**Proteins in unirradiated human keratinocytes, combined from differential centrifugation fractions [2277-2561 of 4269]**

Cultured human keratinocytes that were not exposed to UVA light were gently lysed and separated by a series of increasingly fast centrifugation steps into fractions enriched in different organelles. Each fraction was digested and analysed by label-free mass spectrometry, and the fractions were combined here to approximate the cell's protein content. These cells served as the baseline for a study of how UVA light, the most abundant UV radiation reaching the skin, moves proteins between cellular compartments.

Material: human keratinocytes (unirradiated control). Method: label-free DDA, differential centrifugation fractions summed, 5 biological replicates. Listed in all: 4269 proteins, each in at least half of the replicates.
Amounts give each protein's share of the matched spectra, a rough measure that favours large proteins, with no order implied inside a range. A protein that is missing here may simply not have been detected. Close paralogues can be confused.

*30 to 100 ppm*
• AAGAB (Alpha- and gamma-adaptin-binding protein p34)
• AASDHPPT (L-aminoadipate-semialdehyde dehydrogenase-phosphopantetheinyl transferase)
• ABHD11 (sn-1-specific diacylglycerol lipase ABHD11)
• ABLIM1 (Actin-binding LIM protein 1)
• ACAP1 (Arf-GAP with coiled-coil, ANK repeat and PH domain-containing protein 1)
• ACAP2 (Arf-GAP with coiled-coil, ANK repeat and PH domain-containing protein 2)
• ACOT13 (Acyl-coenzyme A thioesterase 13)
• ACP2 (Lysosomal acid phosphatase)
• ACSL4 (Long-chain-fatty-acid--CoA ligase 4)
• ADAM17 (Disintegrin and metalloproteinase domain-containing protein 17)
• ADI1 (Acireductone dioxygenase)
• ADISSP (Adipose-secreted signaling protein)
• ADNP (Activity-dependent neuroprotector homeobox protein)
• AGO3/AGO4 (Protein argonaute-3)
• AHCYL1/AHCYL2 (S-adenosylhomocysteine hydrolase-like protein 1)
• AKR1C4/AKR1C1 (Aldo-keto reductase family 1 member C4)
• ALDH3B1/ALDH3B2 (Aldehyde dehydrogenase family 3 member B1)
• ANKHD1 (Ankyrin repeat and KH domain-containing protein 1)
• ANLN (Anillin)
• AP2S1 (AP-2 complex subunit sigma)
• AP3B1 (AP-3 complex subunit beta-1)
• APOL2 (Apolipoprotein L2)
• ARF4 (ADP-ribosylation factor 4)
• ARL6IP1 (ADP-ribosylation factor-like protein 6-interacting protein 1)
• ARL8A (ADP-ribosylation factor-like protein 8A)
• ARMC1 (Armadillo repeat-containing protein 1)
• ARRB1 (Beta-arrestin-1)
• ATOX1 (Copper transport protein ATOX1)
• ATP2C1 (Calcium-transporting ATPase type 2C member 1)
• ATP5F1E/ATP5F1EP2 (ATP synthase F(1) complex subunit epsilon, mitochondrial)
• ATP5IF1 (ATPase inhibitor, mitochondrial)
• ATP6V1D (V-type proton ATPase subunit D)
• BCAS1 (Breast carcinoma-amplified sequence 1)
• BRCC3 (Lys-63-specific deubiquitinase BRCC36)
• C12orf57 (Protein C10)
• C9orf78 (Splicing factor C9orf78)
• CCAR1 (Cell division cycle and apoptosis regulator protein 1)
• CCZ1B/CCZ1 (Vacuolar fusion protein CCZ1 homolog B)
• CDC42EP4 (Cdc42 effector protein 4)
• CENPE (Centromere-associated protein E)
• CLTA (Clathrin light chain A)
• CLU (Clusterin)
• CNOT2 (CCR4-NOT transcription complex subunit 2)
• COA6 (Cytochrome c oxidase assembly factor 6 homolog)
• COG2 (Conserved oligomeric Golgi complex subunit 2)
• COPS7A (COP9 signalosome complex subunit 7a)
• COPS8 (COP9 signalosome complex subunit 8)
• CROT (Peroxisomal carnitine O-octanoyltransferase)
• CSTF3 (Cleavage stimulation factor subunit 3)
• CTAGE3P/MIA2/CTAGE1 (Putative cTAGE family member 3)
• CTNNA2 (Catenin alpha-2)
• CTSA (Lysosomal protective protein)
• CUL1 (Cullin-1)
• CWF19L1 (CWF19-like protein 1)
• CYP2S1 (Cytochrome P450 2S1)
• CYTIP/SNX27 (Cytohesin-interacting protein)
• DDB2 (DNA damage-binding protein 2)
• DDX60 (Probable ATP-dependent RNA helicase DDX60)
• DERL2 (Derlin-2)
• DHCR7 (7-dehydrocholesterol reductase)
• DHX16 (Pre-mRNA-splicing factor ATP-dependent RNA helicase DHX16)
• DHX36 (ATP-dependent DNA/RNA helicase DHX36)
• DHX37 (Probable ATP-dependent RNA helicase DHX37)
• DHX38 (Pre-mRNA-splicing factor ATP-dependent RNA helicase PRP16)
• DICER1 (Endoribonuclease Dicer)
• DMBT1 (Scavenger receptor cysteine-rich domain-containing protein DMBT1)
• DNAJC10 (DnaJ homolog subfamily C member 10)
• DNPH1 (5-hydroxymethyl-dUMP N-hydrolase)
• DOCK6/DOCK7 (Dedicator of cytokinesis protein 6)
• DRG2 (Developmentally-regulated GTP-binding protein 2)
• EDC3 (Enhancer of mRNA-decapping protein 3)
• EIF2B2 (Translation initiation factor eIF2B subunit beta)
• ELAC2 (Zinc phosphodiesterase ELAC protein 2)
• EMG1 (Ribosomal RNA small subunit methyltransferase NEP1)
• EPS15 (Epidermal growth factor receptor substrate 15)
• ETFDH (Electron transfer flavoprotein-ubiquinone oxidoreductase, mitochondrial)
• EXOC3 (Exocyst complex component 3)
• EXOC6B (Exocyst complex component 6B)
• EXOSC1 (Exosome complex component CSL4)
• EXOSC7 (Exosome complex component RRP42)
• FAM114A2 (Protein FAM114A2)
• FAM50A/FAM50B (Protein FAM50A)
• FAM91A1 (Protein FAM91A1)
• FECH (Ferrochelatase, mitochondrial)
• FIP1L1 (Pre-mRNA 3'-end-processing factor FIP1)
• FOXRED1 (FAD-dependent oxidoreductase domain-containing protein 1)
• FTO (Alpha-ketoglutarate-dependent dioxygenase FTO)
• FZD6 (Frizzled-6)
• GAR1 (H/ACA ribonucleoprotein complex subunit 1)
• GCSH (Glycine cleavage system H protein, mitochondrial)
• GFUS (GDP-L-fucose synthase)
• GLA (Alpha-galactosidase A)
• GLRX5 (Glutaredoxin-related protein 5, mitochondrial)
• GMFG/GMFB (Glia maturation factor gamma)
• GNA14/GNAZ (Guanine nucleotide-binding protein subunit alpha-14)
• GNPDA1/GNPDA2 (Glucosamine-6-phosphate deaminase 1)
• GOLIM4 (Golgi integral membrane protein 4)
• GPKOW (G-patch domain and KOW motifs-containing protein)
• GPS1 (COP9 signalosome complex subunit 1)
• H3-3A (Histone H3.3)
• HCAR3/HCAR2 (Hydroxycarboxylic acid receptor 3)
• HDAC1 (Histone deacetylase 1)
• HDHD3 (Haloacid dehalogenase-like hydrolase domain-containing protein 3)
• HLA-C (HLA class I histocompatibility antigen, C alpha chain)
• HLA-DRA/HLA-DQA2 (HLA class II histocompatibility antigen, DR alpha chain)
• HMGN2/HMGN3 (Non-histone chromosomal protein HMG-17)
• HMMR (Hyaluronan mediated motility receptor)
• HPDL (4-hydroxyphenylpyruvate dioxygenase-like protein)
• HTRA2/HTRA3 (Serine protease HTRA2, mitochondrial)
• IFIT2 (Interferon-induced protein with tetratricopeptide repeats 2)
• ISOC2 (Isochorismatase domain-containing protein 2)
• ISY1 (Pre-mRNA-splicing factor ISY1 homolog)
• ITPK1 (Inositol-tetrakisphosphate 1-kinase)
• KATNAL2 (Katanin p60 ATPase-containing subunit A-like 2)
• KIFBP (KIF-binding protein)
• KRT16 (Keratin, type I cytoskeletal 16)
• L2HGDH (L-2-hydroxyglutarate dehydrogenase, mitochondrial)
• LACTB2 (Endoribonuclease LACTB2)
• LAS1L (Ribosomal biogenesis protein LAS1L)
• LNPK (Endoplasmic reticulum junction formation protein lunapark)
• LRRC40 (Leucine-rich repeat-containing protein 40)
• LSM7 (U6 snRNA-associated Sm-like protein LSm7)
• LYRM7 (Complex III assembly factor LYRM7)
• MBLAC2 (Acyl-coenzyme A thioesterase MBLAC2)
• MED15 (Mediator of RNA polymerase II transcription subunit 15)
• MELTF (Melanotransferrin)
• MESD (LRP chaperone MESD)
• MFN1 (Mitofusin-1)
• MGME1 (Mitochondrial genome maintenance exonuclease 1)
• MGST2 (Microsomal glutathione S-transferase 2)
• MLST8 (Target of rapamycin complex subunit LST8)
• MOCS3 (Adenylyltransferase and sulfurtransferase MOCS3)
• MOV10 (Helicase MOV-10)
• MPC2 (Mitochondrial pyruvate carrier 2)
• MPST (3-mercaptopyruvate sulfurtransferase)
• MRPL14 (Large ribosomal subunit protein uL14m)
• MRPL19 (Large ribosomal subunit protein bL19m)
• MRPL22 (Large ribosomal subunit protein uL22m)
• MRPL27 (Large ribosomal subunit protein bL27m)
• MRPL43 (Large ribosomal subunit protein mL43)
• MRPS25 (Small ribosomal subunit protein mS25)
• MRPS28 (Small ribosomal subunit protein bS1m)
• MRPS31 (Small ribosomal subunit protein mS31)
• MTMR1 (Phosphatidylinositol-3-phosphate phosphatase MTMR1)
• MVB12A (Multivesicular body subunit 12A)
• MYO5B (Unconventional myosin-Vb)
• MZT2B/MZT2A (Mitotic-spindle organizing protein 2B)
• NCBP2 (Nuclear cap-binding protein subunit 2)
• NDUFAF3 (NADH dehydrogenase [ubiquinone] 1 alpha subcomplex assembly factor 3)
• NDUFB1 (NADH dehydrogenase [ubiquinone] 1 beta subcomplex subunit 1)
• NDUFB3 (NADH dehydrogenase [ubiquinone] 1 beta subcomplex subunit 3)
• NDUFB6 (NADH dehydrogenase [ubiquinone] 1 beta subcomplex subunit 6)
• NDUFC2-KCTD14/NDUFC2 (NADH dehydrogenase [ubiquinone] 1 subunit C2, isoform 2)
• NDUFS7 (NADH dehydrogenase [ubiquinone] iron-sulfur protein 7, mitochondrial)
• NECAP2 (Adaptin ear-binding coat-associated protein 2)
• NELFA (Negative elongation factor A)
• NELFB (Negative elongation factor B)
• NFS1 (Cysteine desulfurase)
• NOP16 (Nucleolar protein 16)
• NRDC (Nardilysin)
• NT5C2 (Cytosolic purine 5'-nucleotidase)
• NUDCD2 (NudC domain-containing protein 2)
• NUP107 (Nuclear pore complex protein Nup107)
• NXN (Nucleoredoxin)
• OGA (Protein O-GlcNAcase)
• OXSR1 (Serine/threonine-protein kinase OSR1)
• P3H2 (Prolyl 3-hydroxylase 2)
• PARP14 (Protein mono-ADP-ribosyltransferase PARP14)
• PCCA (Propionyl-CoA carboxylase alpha chain, mitochondrial)
• PDCD5 (Programmed cell death protein 5)
• PDP1 ([Pyruvate dehydrogenase [acetyl-transferring]]-phosphatase 1, mitochondrial)
• PEA15 (Astrocytic phosphoprotein PEA-15)
• PFDN1 (Prefoldin subunit 1)
• PHLDA1 (Pleckstrin homology-like domain family A member 1)
• PIP4K2C (Phosphatidylinositol 5-phosphate 4-kinase type-2 gamma)
• PITPNA (Phosphatidylinositol transfer protein alpha isoform)
• PLEKHF2 (Pleckstrin homology domain-containing family F member 2)
• PNPO (Pyridoxine-5'-phosphate oxidase)
• POLR2A (DNA-directed RNA polymerase II subunit RPB1)
• POLR2C (DNA-directed RNA polymerase II subunit RPB3)
• PPP3CB/PPP3CC/PPP3CA (Serine/threonine-protein phosphatase 2B catalytic subunit beta isoform)
• PPP6C (Serine/threonine-protein phosphatase 6 catalytic subunit)
• PRPF40A (Pre-mRNA-processing factor 40 homolog A)
• PSIP1 (PC4 and SFRS1-interacting protein)
• PSMD10 (26S proteasome non-ATPase regulatory subunit 10)
• PSMD8 (26S proteasome non-ATPase regulatory subunit 8)
• PSMG1 (Proteasome assembly chaperone 1)
• PTCD3 (Small ribosomal subunit protein mS39)
• PTK2 (Focal adhesion kinase 1)
• PVR (Poliovirus receptor)
• PYCARD (Apoptosis-associated speck-like protein containing a CARD)
• PYCR3 (Pyrroline-5-carboxylate reductase 3)
• QDPR (Dihydropteridine reductase)
• RAB25 (Ras-related protein Rab-25)
• RAB27B (Ras-related protein Rab-27B)
• RABL3 (Rab-like protein 3)
• RANBP10 (Ran-binding protein 10)
• RAP2C (Ras-related protein Rap-2c)
• RAVER1 (Ribonucleoprotein PTB-binding 1)
• RBM27 (RNA-binding protein 27)
• RDH14 (Retinol dehydrogenase 14)
• REEP3 (Receptor expression-enhancing protein 3)
• REPIN1 (DNA-binding protein REPIN1)
• REXO2 (Oligoribonuclease, mitochondrial)
• RFC3 (Replication factor C subunit 3)
• RICTOR (Rapamycin-insensitive companion of mTOR)
• RNF20 (E3 ubiquitin-protein ligase BRE1A)
• RNGTT (mRNA-capping enzyme)
• RP2 (Protein XRP2)
• RPS6KA3 (Ribosomal protein S6 kinase alpha-3)
• RRP9 (U3 small nucleolar RNA-interacting protein 2)
• RSF1 (Remodeling and spacing factor 1)
• RXRA/RXRB/RXRG (Retinoic acid receptor RXR-alpha)
• S100A4 (Protein S100-A4)
• S100A8 (Protein S100-A8)
• SAE1 (SUMO-activating enzyme subunit 1)
• SCAMP4 (Secretory carrier-associated membrane protein 4)
• SCGB1A1 (Uteroglobin)
• SCYL2 (SCY1-like protein 2)
• SEH1L (Nucleoporin SEH1)
• SEPHS1 (Selenide, water dikinase 1)
• SKIC3 (Superkiller complex protein 3)
• SLAIN2 (SLAIN motif-containing protein 2)
• SLC35F6 (Solute carrier family 35 member F6)
• SMARCE1 (SWI/SNF-related matrix-associated actin-dependent regulator of chromatin subfamily E member 1)
• SMCHD1 (Structural maintenance of chromosomes flexible hinge domain-containing protein 1)
• SMN1 (Survival motor neuron protein)
• SNAPIN (SNARE-associated protein Snapin)
• SNTB2/SNTB1 (Beta-2-syntrophin)
• SOAT1 (Sterol O-acyltransferase 1)
• SPCS1 (Signal peptidase complex subunit 1)
• SPECC1 (Cytospin-B)
• SPR (Sepiapterin reductase)
• SPRYD4 (SPRY domain-containing protein 4)
• SRR (Serine racemase)
• ST14 (Suppressor of tumorigenicity 14 protein)
• STRN (Striatin)
• STUB1 (E3 ubiquitin-protein ligase CHIP)
• SUMO1P1/SUMO1 (Small ubiquitin-related modifier 5)
• SUN2 (SUN domain-containing protein 2)
• SYTL1 (Synaptotagmin-like protein 1)
• TACO1 (Translational activator of cytochrome c oxidase 1)
• TBCE (Tubulin-specific chaperone E)
• TBRG4 (FAST kinase domain-containing protein 4)
• TIMM23/TIMM23B (Mitochondrial import inner membrane translocase subunit Tim23)
• TK1 (Thymidine kinase, cytosolic)
• TMED3 (Transmembrane emp24 domain-containing protein 3)
• TMED4 (Transmembrane emp24 domain-containing protein 4)
• TMTC3 (Protein O-mannosyl-transferase TMTC3)
• TNIK (TRAF2 and NCK-interacting protein kinase)
• TOR4A (Torsin-4A)
• TP63 (Tumor protein 63)
• TPM1 (Tropomyosin alpha-1 chain)
• TPP1 (Tripeptidyl-peptidase 1)
• TRIM26 (Tripartite motif-containing protein 26)
• TRIM56 (E3 ubiquitin-protein ligase TRIM56)
• TRMT1L (tRNA (guanine(27)-N(2))-dimethyltransferase)
• TSNAX (Translin-associated protein X)
• TSPAN15 (Tetraspanin-15)
• TUBB6 (Tubulin beta-6 chain)
• TUT7 (Terminal uridylyltransferase 7)
• TWF2 (Twinfilin-2)
• TXNDC9 (Thioredoxin domain-containing protein 9)
• UBAC1 (Ubiquitin-associated domain-containing protein 1)
• UBAC2 (Ubiquitin-associated domain-containing protein 2)
• UBE2D1/UBE2D3/UBE2D2/… (Ubiquitin-conjugating enzyme E2 D1)
• UBE2G2 (Ubiquitin-conjugating enzyme E2 G2)
• UGT1A9/UGT1A6/UGT1A1/… (UDP-glucuronosyltransferase 1A9)
• UPF2 (Regulator of nonsense transcripts 2)
• UQCRQ (Cytochrome b-c1 complex subunit 8)
• USP39 (Ubiquitin carboxyl-terminal hydrolase 39)
• UTP14A (U3 small nucleolar RNA-associated protein 14 homolog A)
• UTP18 (U3 small nucleolar RNA-associated protein 18 homolog)
• VBP1 (Prefoldin subunit 3)
• VPS33A (Vacuolar protein sorting-associated protein 33A)
• VPS51 (Vacuolar protein sorting-associated protein 51 homolog)
• WDR18 (WD repeat-containing protein 18)
• WDR43 (WD repeat-containing protein 43)
• YARS2 (Tyrosine--tRNA ligase, mitochondrial)
• YME1L1 (ATP-dependent zinc metalloprotease YME1L1)
• YTHDF3 (YTH domain-containing family protein 3)
• ZC3H11B/ZC3H11A (Zinc finger CCCH domain-containing protein 11B)
• ZC3H14 (Zinc finger CCCH domain-containing protein 14)
• ZNF622 (Cytoplasmic 60S subunit biogenesis factor ZNF622)
• ZNF706 (Zinc finger protein 706)